**rbbp-5 (Retinoblastoma-binding protein homolog 5), Caenorhabditis elegans**

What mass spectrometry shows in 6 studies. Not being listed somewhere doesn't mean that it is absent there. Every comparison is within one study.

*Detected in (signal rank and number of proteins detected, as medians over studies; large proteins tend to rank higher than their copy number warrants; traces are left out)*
• whole organism — rank 3500 of 5300 (1 study)
• young adult — rank 3700 of 5400 (1 study)
• whole animal — rank 4000 of 6000 (1 study)

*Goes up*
• insoluble protein aggregates from Caenorhabditis elegans; day 6 vs day 0, wild type: 2.6-fold (n=3)
• whole Caenorhabditis elegans worms; ufd-3 mutant vs wild type: 2.2-fold (n=3)

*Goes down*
• whole adult Caenorhabditis elegans worms fed E. coli HT115; adult day 12 vs adult day 2, both control RNAi: 1.8-fold (n=5)

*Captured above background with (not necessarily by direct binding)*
• TurboID proximity-labelling pull-downs from adult Caenorhabditis elegans; TurboID::NPP-14 pull-down vs TurboID::PIE-1 3'UTR control: 5.9-fold (n=3)